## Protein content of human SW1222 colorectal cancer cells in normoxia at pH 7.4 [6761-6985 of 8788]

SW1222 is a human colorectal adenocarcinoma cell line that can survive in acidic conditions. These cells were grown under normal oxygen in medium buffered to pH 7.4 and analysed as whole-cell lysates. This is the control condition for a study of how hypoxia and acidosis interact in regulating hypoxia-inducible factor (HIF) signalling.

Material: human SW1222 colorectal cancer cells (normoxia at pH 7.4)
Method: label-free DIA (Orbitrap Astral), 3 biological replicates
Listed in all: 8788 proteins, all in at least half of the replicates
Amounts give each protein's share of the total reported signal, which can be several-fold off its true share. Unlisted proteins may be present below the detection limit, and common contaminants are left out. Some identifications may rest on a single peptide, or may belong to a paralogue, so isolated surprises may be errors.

| gene | accession | abundance (ppm) | detected in |
| --- | --- | --- | --- |
| APEX2 | Q9UBZ4 | 2.6 | 3/3 |
| ZBTB44 | Q8NCP5 | 2.6 | 3/3 |
| LMBR1 | Q8WVP7 | 2.6 | 3/3 |
| BTN2A1 | Q7KYR7 | 2.6 | 3/3 |
| MBLAC2 | Q68D91 | 2.6 | 3/3 |
| ATP2C2 | O75185 | 2.6 | 3/3 |
| SLC9A1 | P19634 | 2.6 | 3/3 |
| FBXO42 | Q6P3S6 | 2.6 | 3/3 |
| ZNF672 | Q499Z4 | 2.6 | 3/3 |
| TRIM31 | Q9BZY9 | 2.6 | 3/3 |
| GEN1 | Q17RS7 | 2.6 | 3/3 |
| FBXL17 | Q9UF56 | 2.6 | 3/3 |
| FLNC | Q14315 | 2.6 | 3/3 |
| FHIP1B | Q8N612 | 2.6 | 3/3 |
| ARID3A | Q99856 | 2.6 | 3/3 |
| GSTA5 | Q7RTV2 | 2.6 | 3/3 |
| PBX2 | P40425 | 2.6 | 2/3 |
| FANCM | Q8IYD8 | 2.6 | 3/3 |
| PEX26 | Q7Z412 | 2.6 | 3/3 |
| CHRAC1 | Q9NRG0 | 2.5 | 3/3 |
| KIF14 | Q15058 | 2.5 | 3/3 |
| SNIP1 | Q8TAD8 | 2.5 | 3/3 |
| ALKBH2 | Q6NS38 | 2.5 | 3/3 |
| SHARPIN | Q9H0F6 | 2.5 | 3/3 |
| ALS2CL | Q60I27 | 2.5 | 3/3 |
| CDCA4 | Q9BXL8 | 2.5 | 3/3 |
| ZNF888 | P0CJ79 | 2.5 | 3/3 |
| ARB2A | Q8WUF8 | 2.5 | 3/3 |
| MFSD1 | Q9H3U5 | 2.5 | 3/3 |
| SPDL1 | Q96EA4 | 2.5 | 3/3 |
| EXOC6B | Q9Y2D4 | 2.5 | 3/3 |
| ENTPD2 | Q9Y5L3 | 2.5 | 3/3 |
| STK16 | O75716 | 2.5 | 3/3 |
| UBE3B | Q7Z3V4 | 2.5 | 3/3 |
| ZNF417 | Q8TAU3 | 2.5 | 3/3 |
| PCGF6 | Q9BYE7 | 2.5 | 3/3 |
| MAD2L2 | Q9UI95 | 2.5 | 3/3 |
| PRMT9 | Q6P2P2 | 2.5 | 3/3 |
| ABRAXAS1 | Q6UWZ7 | 2.5 | 3/3 |
| ASB8 | Q9H765 | 2.5 | 2/3 |
| UVSSA | Q2YD98 | 2.5 | 3/3 |
| ACYP2 | P14621 | 2.5 | 3/3 |
| IL17RA | Q96F46 | 2.5 | 3/3 |
| STX3 | Q13277 | 2.5 | 3/3 |
| PEX11A | O75192 | 2.5 | 2/3 |
| TGM2 | P21980 | 2.5 | 3/3 |
| ITPKA | P23677 | 2.5 | 3/3 |
| TMEM38B | Q9NVV0 | 2.5 | 3/3 |
| PITPNM1 | O00562 | 2.5 | 3/3 |
| TNFRSF10D | Q9UBN6 | 2.5 | 3/3 |
| DEAF1 | O75398 | 2.5 | 3/3 |
| PROX1 | Q92786 | 2.5 | 3/3 |
| SCAI | Q8N9R8 | 2.5 | 3/3 |
| ZCCHC17 | Q9NP64 | 2.5 | 3/3 |
| TEC | P42680 | 2.5 | 3/3 |
| TXNDC15 | Q96J42 | 2.5 | 3/3 |
| PHETA1 | Q8N4B1 | 2.5 | 3/3 |
| ZFAND3 | Q9H8U3 | 2.5 | 3/3 |
| CENPI | Q92674 | 2.5 | 3/3 |
| IFT22 | Q9H7X7 | 2.5 | 3/3 |
| LCORL | Q8N3X6 | 2.5 | 3/3 |
| PSMG4 | Q5JS54 | 2.5 | 3/3 |
| ZNF771 | Q7L3S4 | 2.5 | 3/3 |
| POC1B | Q8TC44 | 2.5 | 3/3 |
| KRIT1 | O00522 | 2.5 | 3/3 |
| ITGB5 | P18084 | 2.5 | 3/3 |
| PRICKLE3 | O43900 | 2.5 | 3/3 |
| PFKFB3 | Q16875 | 2.5 | 2/3 |
| R3HCC1L | Q7Z5L2 | 2.4 | 3/3 |
| SLC25A14 | O95258 | 2.4 | 3/3 |
| RAD54L | Q92698 | 2.4 | 3/3 |
| ZNF597 | Q96LX8 | 2.4 | 3/3 |
| USP35 | Q9P2H5 | 2.4 | 2/3 |
| CEP95 | Q96GE4 | 2.4 | 3/3 |
| RPUSD1 | Q9UJJ7 | 2.4 | 3/3 |
| KCTD17 | Q8N5Z5 | 2.4 | 2/3 |
| MICB | Q29980 | 2.4 | 3/3 |
| OAF | Q86UD1 | 2.4 | 3/3 |
| LSM11 | P83369 | 2.4 | 3/3 |
| EXT2 | Q93063 | 2.4 | 3/3 |
| ADNP2 | Q6IQ32 | 2.4 | 3/3 |
| Q6ZSR9 | Q6ZSR9 | 2.4 | 3/3 |
| EMC9 | Q9Y3B6 | 2.4 | 3/3 |
| POLR3GL | Q9BT43 | 2.4 | 3/3 |
| KRTCAP3 | Q53RY4 | 2.4 | 3/3 |
| ABCC4 | O15439 | 2.4 | 3/3 |
| LRRC45 | Q96CN5 | 2.4 | 3/3 |
| NEK4 | P51957 | 2.4 | 3/3 |
| HAUS7 | Q99871 | 2.4 | 3/3 |
| RNF115 | Q9Y4L5 | 2.4 | 3/3 |
| TMC6 | Q7Z403 | 2.4 | 3/3 |
| TSPAN6 | O43657 | 2.4 | 3/3 |
| ANKRD54 | Q6NXT1 | 2.4 | 3/3 |
| COL3A1 | P02461 | 2.4 | 3/3 |
| BRPF3 | Q9ULD4 | 2.4 | 3/3 |
| STN1 | Q9H668 | 2.4 | 3/3 |
| MINDY2 | Q8NBR6 | 2.4 | 3/3 |
| CNKSR1 | Q969H4 | 2.4 | 3/3 |
| ZRANB3 | Q5FWF4 | 2.4 | 3/3 |
| SPARCL1 | Q14515 | 2.4 | 3/3 |
| CGAS | Q8N884 | 2.4 | 3/3 |
| CDC42EP1 | Q00587 | 2.4 | 3/3 |
| FMOD | Q06828 | 2.4 | 3/3 |
| CLEC11A | Q9Y240 | 2.4 | 3/3 |
| STK11 | Q15831 | 2.4 | 3/3 |
| C2CD3 | Q4AC94 | 2.4 | 3/3 |
| KCTD18 | Q6PI47 | 2.4 | 3/3 |
| CENPN | Q96H22 | 2.4 | 3/3 |
| CCDC88A | Q3V6T2 | 2.4 | 3/3 |
| FUT3 | P21217 | 2.4 | 3/3 |
| ST7 | Q9NRC1 | 2.4 | 3/3 |
| CAMLG | P49069 | 2.4 | 3/3 |
| ZNF646 | O15015 | 2.4 | 3/3 |
| FBXO4 | Q9UKT5 | 2.4 | 3/3 |
| OGDHL | Q9ULD0 | 2.4 | 3/3 |
| ZZZ3 | Q8IYH5 | 2.4 | 3/3 |
| LEF1 | Q9UJU2 | 2.4 | 3/3 |
| EXTL2 | Q9UBQ6 | 2.4 | 3/3 |
| ZNF664 | Q8N3J9 | 2.4 | 3/3 |
| MAGI3 | Q5TCQ9 | 2.4 | 3/3 |
| CEP152 | O94986 | 2.3 | 3/3 |
| MYO1A | Q9UBC5 | 2.3 | 3/3 |
| KMT2B | Q9UMN6 | 2.3 | 3/3 |
| SLC15A4 | Q8N697 | 2.3 | 3/3 |
| ZNF319 | Q9P2F9 | 2.3 | 3/3 |
| KLHL7 | Q8IXQ5 | 2.3 | 3/3 |
| SLC20A1 | Q8WUM9 | 2.3 | 3/3 |
| FBXL20 | Q96IG2 | 2.3 | 3/3 |
| PNISR | Q8TF01 | 2.3 | 3/3 |
| NFYB | P25208 | 2.3 | 3/3 |
| AP4S1 | Q9Y587 | 2.3 | 3/3 |
| CHD9 | Q3L8U1 | 2.3 | 3/3 |
| PAH | P00439 | 2.3 | 3/3 |
| APCDD1 | Q8J025 | 2.3 | 3/3 |
| PLCE1 | Q9P212 | 2.3 | 3/3 |
| TRAF6 | Q9Y4K3 | 2.3 | 3/3 |
| ZCCHC10 | Q8TBK6 | 2.3 | 3/3 |
| CENPK | Q9BS16 | 2.3 | 3/3 |
| POMK | Q9H5K3 | 2.3 | 3/3 |
| CFAP73 | A6NFT4 | 2.3 | 3/3 |
| SHANK2 | Q9UPX8 | 2.3 | 3/3 |
| PAPOLG | Q9BWT3 | 2.3 | 3/3 |
| MMAA | Q8IVH4 | 2.3 | 3/3 |
| MVB12B | Q9H7P6 | 2.3 | 3/3 |
| ITPRIPL2 | Q3MIP1 | 2.3 | 3/3 |
| QPCTL | Q9NXS2 | 2.3 | 3/3 |
| PSEN2 | P49810 | 2.3 | 3/3 |
| SLC26A6 | Q9BXS9 | 2.3 | 2/3 |
| ARHGEF3 | Q9NR81 | 2.3 | 3/3 |
| PPIP5K1 | Q6PFW1 | 2.3 | 3/3 |
| KCNN4 | O15554 | 2.3 | 3/3 |
| DCAF10 | Q5QP82 | 2.3 | 3/3 |
| SNX14 | Q9Y5W7 | 2.3 | 3/3 |
| UBASH3A | P57075 | 2.3 | 3/3 |
| PHF1 | O43189 | 2.3 | 3/3 |
| SPATC1L | Q9H0A9 | 2.3 | 2/3 |
| CLN5 | O75503 | 2.3 | 3/3 |
| SGPP1 | Q9BX95 | 2.3 | 3/3 |
| PLIN4 | Q96Q06 | 2.3 | 3/3 |
| ZBTB2 | Q8N680 | 2.3 | 3/3 |
| YIF1B | Q5BJH7 | 2.3 | 3/3 |
| SOWAHD | A6NJG2 | 2.3 | 3/3 |
| LRRIQ3 | A6PVS8 | 2.3 | 2/3 |
| COX6B1 | P14854 | 2.3 | 3/3 |
| ZBED4 | O75132 | 2.3 | 3/3 |
| SYNE3 | Q6ZMZ3 | 2.3 | 3/3 |
| DNAJC30 | Q96LL9 | 2.3 | 3/3 |
| ASAP1 | Q9ULH1 | 2.3 | 3/3 |
| CCDC28A | Q8IWP9 | 2.2 | 3/3 |
| TMEM9B | Q9NQ34 | 2.2 | 3/3 |
| PKNOX1 | P55347 | 2.2 | 3/3 |
| INPP5F | Q9Y2H2 | 2.2 | 3/3 |
| NMRK1 | Q9NWW6 | 2.2 | 3/3 |
| SEPSECS | Q9HD40 | 2.2 | 3/3 |
| PPP1R12C | Q9BZL4 | 2.2 | 3/3 |
| ZBTB9 | Q96C00 | 2.2 | 3/3 |
| ANGEL2 | Q5VTE6 | 2.2 | 3/3 |
| LMF2 | Q9BU23 | 2.2 | 3/3 |
| SOX13 | Q9UN79 | 2.2 | 3/3 |
| ZBTB14 | O43829 | 2.2 | 3/3 |
| CD55 | P08174 | 2.2 | 3/3 |
| FAM118A | Q9NWS6 | 2.2 | 3/3 |
| BORCS5 | Q969J3 | 2.2 | 3/3 |
| MUS81 | Q96NY9 | 2.2 | 3/3 |
| KANSL1 | Q7Z3B3 | 2.2 | 3/3 |
| TM7SF3 | Q9NS93 | 2.2 | 2/3 |
| CLIC5 | Q9NZA1 | 2.2 | 3/3 |
| PLEKHG4 | Q58EX7 | 2.2 | 3/3 |
| DDX59 | Q5T1V6 | 2.2 | 3/3 |
| F3 | P13726 | 2.2 | 3/3 |
| RSRC1 | Q96IZ7 | 2.2 | 3/3 |
| FBXO9 | Q9UK97 | 2.2 | 3/3 |
| SEMA7A | O75326 | 2.2 | 3/3 |
| C17orf75 | Q9HAS0 | 2.2 | 2/3 |
| APOBR | Q0VD83 | 2.2 | 3/3 |
| HSCB | Q8IWL3 | 2.2 | 3/3 |
| AIF1L | Q9BQI0 | 2.2 | 3/3 |
| KIAA0930 | Q6ICG6 | 2.2 | 3/3 |
| EIF4EBP1 | Q13541 | 2.2 | 2/3 |
| SH3RF3 | Q8TEJ3 | 2.2 | 3/3 |
| LIAT1 | Q6ZQX7 | 2.2 | 3/3 |
| JTB | O76095 | 2.2 | 3/3 |
| SNX18 | Q96RF0 | 2.2 | 3/3 |
| MCUB | Q9NWR8 | 2.2 | 3/3 |
| UPP1 | Q16831 | 2.2 | 3/3 |
| RNF138 | Q8WVD3 | 2.2 | 3/3 |
| TNFAIP3 | P21580 | 2.2 | 3/3 |
| RAB17 | Q9H0T7 | 2.2 | 3/3 |
| SLC35F2 | Q8IXU6 | 2.2 | 3/3 |
| PRR5 | P85299 | 2.2 | 3/3 |
| PPFIA3 | O75145 | 2.2 | 3/3 |
| MAP1A | P78559 | 2.2 | 3/3 |
| RSRP1 | Q9BUV0 | 2.2 | 3/3 |
| ZNF696 | Q9H7X3 | 2.2 | 3/3 |
| ZHX2 | Q9Y6X8 | 2.2 | 3/3 |
| ICAM2 | P13598 | 2.2 | 3/3 |
| NSD1 | Q96L73 | 2.2 | 3/3 |
| RCN3 | Q96D15 | 2.1 | 3/3 |
| ABCC3 | O15438 | 2.1 | 3/3 |
| ACY3 | Q96HD9 | 2.1 | 3/3 |
| DENND6A | Q8IWF6 | 2.1 | 3/3 |
| HIRIP3 | Q9BW71 | 2.1 | 3/3 |
| SEC14L4 | Q9UDX3 | 2.1 | 3/3 |
| FAM76B | Q5HYJ3 | 2.1 | 3/3 |
| B3GNT2 | Q9NY97 | 2.1 | 3/3 |